Inactive serine protease PAMR1 (PAMR1) in Homo sapiens [Q6UXH9]

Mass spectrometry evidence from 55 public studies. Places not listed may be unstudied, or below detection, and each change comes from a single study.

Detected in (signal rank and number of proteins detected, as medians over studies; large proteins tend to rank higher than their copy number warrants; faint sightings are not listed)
- aortic valve  no. 440 of 3800 (1 study)
- inner annulus fibrosus  no. 390 of 970 (1 study)
- NP/inner annulus fibrosus  no. 480 of 990 (1 study)
- nucleus pulposus  no. 540 of 830 (1 study)
- cerebrospinal fluid  no. 770 of 1300 (2 studies, 520 to 1000)
- outer annulus fibrosus  no. 980 of 1500 (1 study)
- amniotic fluid  no. 1100 of 1700 (2 studies, 1100 to 1200)
- thoracic aorta  no. 2500 of 6800 (1 study)
- 2-cell embryo  no. 2400 of 6100 (1 study)
- iPSC-derived cardioids  no. 2200 of 4600 (1 study)
- keratinocytes  no. 2000 of 3800 (1 study)
- skeletal muscle  no. 2400 of 5100 (1 study)
- hESC-derived organoids  no. 2900 of 7200 (1 study)
- mesenchymal stem cells  no. 2900 of 6300 (1 study)
- breast  no. 3300 of 7300 (1 study)
- bile duct  no. 2800 of 4600 (1 study)
- lentoid bodies  no. 4000 of 8700 (1 study)
- cultured adipocytes  no. 3300 of 6000 (1 study)
- right atrial appendage  no. 2700 of 3900 (1 study)
- valve interstitial cells  no. 3800 of 7600 (1 study)
- cerebral organoids  no. 3400 of 6100 (1 study)
- left atrium  no. 3300 of 5300 (1 study)
- HFFF2 cells  no. 3800 of 6700 (1 study)
- IMR-90 cells  no. 4100 of 7500 (1 study)
- skin fibroblasts  no. 4100 of 7300 (2 studies, 3600 to 4600)
- iPSC-derived midbrain progenitor cells  no. 4000 of 6700 (1 study)
- HFFF2 cells (Homo sapiens with Human betaherpesvirus 5)  no. 4200 of 6800 (1 study)
- mesangial cells  no. 4300 of 6800 (1 study)
- synovial membrane  no. 4600 of 7000 (1 study)
- embryoid bodies  no. 5500 of 9000 (1 study)
- foreskin fibroblasts  no. 5700 of 9000 (1 study)

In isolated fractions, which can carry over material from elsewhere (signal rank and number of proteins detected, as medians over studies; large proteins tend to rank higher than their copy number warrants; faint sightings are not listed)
- keratinocytes, culture medium  no. 60 of 1200 (1 study)
- ASC52telo cells, extracellular vesicles  no. 110 of 3700 (1 study)
- adipose-derived mesenchymal stromal cells, culture medium  no. 320 of 3700 (2 studies, 170 to 480)
- stem cells from human exfoliated deciduous teeth, culture medium  no. 250 of 2100 (1 study)
- dental pulp stem cells, culture medium  no. 270 of 2300 (1 study)
- bone marrow mesenchymal stromal cells, culture medium  no. 300 of 1900 (1 study)
- cerebral organoids, extracellular vesicles  no. 270 of 1300 (1 study)
- adipose-derived stem cells, culture medium  no. 210 of 700 (1 study)
- mesenchymal stromal cells, extracellular vesicles  no. 380 of 2200 (1 study)
- breast fibroblasts, extracellular vesicles  no. 280 of 1100 (1 study)
- blood plasma, depleted of abundant proteins  no. 340 of 1700 (2 studies, 130 to 560)
- iPSC-derived astrocytes, culture medium  no. 500 of 3100 (1 study)
- pancreatic stellate cells, culture medium  no. 430 of 2100 (1 study)
- adipocytes, culture medium  no. 390 of 1600 (1 study)
- cancer-associated fibroblasts, culture medium  no. 490 of 2300 (2 studies, 120 to 870)
- engineered vascular tissue, ECM-enriched extract (guanidine)  no. 1800 of 7800 (1 study)

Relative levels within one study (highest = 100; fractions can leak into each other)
- cancer-associated fibroblasts culture medium 100, lung cancer cell lines culture medium 14, colorectal cancer cell lines culture medium 13, pancreatic cancer cell lines culture medium 10

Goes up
- third trimester vs first trimester, unassisted conception [blood plasma of women with a live birth after infertility]: 6.7-fold (n=4)
- L37AY40A mutant anastellin (30 µM, 24 h) vs untreated [conditioned basal media from primary human coronary artery smooth muscle cells]: 4.9-fold (n=3)
- embryoid body differentiation vs undifferentiated stem cells [embryoid bodies differentiated from human H9 embryonic stem cells vs human H9 embryonic stem cells]: 1.8-fold (n=3)
- 5 µM clomiphene citrate (24 h) vs untreated [secretome of human fallopian tube secretory epithelial cells expanded in culture from tubal tissue]: 1.8-fold (n=3)
- replicative senescent vs proliferative [NP-40-insoluble fraction of human IMR90 lung fibroblasts]: 1.7-fold (n=4)
- replicative senescent vs proliferative, both ATP-supplemented [NP-40-insoluble fraction of human IMR90 lung fibroblasts]: 1.6-fold (n=4)
- replicative senescent vs proliferative, both ATP-supplemented [NP-40-soluble fraction of human IMR90 lung fibroblasts]: 1.6-fold (n=4)
- serum starvation (0.01% FBS, 1 day) vs complete medium [proliferative early-passage human IMR90 lung fibroblasts]: 2.3-fold (n=3)
- replicative senescence vs proliferative, both treated with 8 uM Bortezomib for 4 h [human IMR90 lung fibroblasts]: 1.5-fold (n=4)
- 10 µM TBBPA vs DMSO (8 days) [in vitro differentiated human SGBS adipocytes]: quantified only in TBBPA 10 µM 8d (n=4)
- 10 µM TCBPA vs DMSO (8 days) [in vitro differentiated human SGBS adipocytes]: quantified only in TCBPA 10 µM 8d (n=4)

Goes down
- about 26 weeks vs about 20 weeks of gestation [albumin-depleted amniotic fluid from pregnant women]: 1.6-fold (n=7)
- about 31-33 weeks vs about 20 weeks of gestation [albumin-depleted amniotic fluid from pregnant women]: 1.6-fold (n=7)
- term vs second trimester gestation [extracellular vesicles isolated from human amniotic fluid]: 9.3-fold (n=6)
- osteogenic induction for 14 days vs growth medium (day 0), control shRNA cells [human ASC/TERT1 adipose-derived mesenchymal stem cells carrying a control shRNA vector]: 2.2-fold (n=3)
- CHIR99021 vs untreated [concentrated conditioned medium of human bone marrow-derived multipotent stromal cells cultured in serum-free medium]: 1.8-fold (n=4)
- CHIR99021 plus IFN-gamma vs untreated [concentrated conditioned medium of human bone marrow-derived multipotent stromal cells cultured in serum-free medium]: 1.9-fold (n=4)
- triple-negative breast tumor vs matched adjacent non-tumor tissue [surgically resected breast tissue from patients with triple-negative breast cancer]: 4-fold (n=9)
- LYN knockout vs wild type [secreted proteins in serum-free conditioned medium of human HS-5 bone marrow stromal cells]: quantified only in LYN WT (n=3)
- Inflachromene (5 days) vs untreated [proliferative early-passage human IMR90 lung fibroblasts]: 1.7-fold (n=3)
- iPSC 201B7 vs parental dermal fibroblasts [human induced pluripotent stem cells 201B7 vs human dermal fibroblasts HDF1388 in culture]: 4.2-fold (n=3)
- SHP099 vs DMSO [conditioned medium of human pancreatic stellate cells]: 1.9-fold (n=3)

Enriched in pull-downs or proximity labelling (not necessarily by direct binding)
- nanoparticle set A enrichment vs no nanoparticles [human cerebrospinal fluid peptides in the flow-through of mixed-mode anion exchange glycopeptide enrichment]: 6.9-fold (n=2)

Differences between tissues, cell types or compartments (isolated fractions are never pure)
- CAF secretome vs colorectal cancer cell secretome [Homo sapiens culture medium]: 7.3-fold higher (n=9)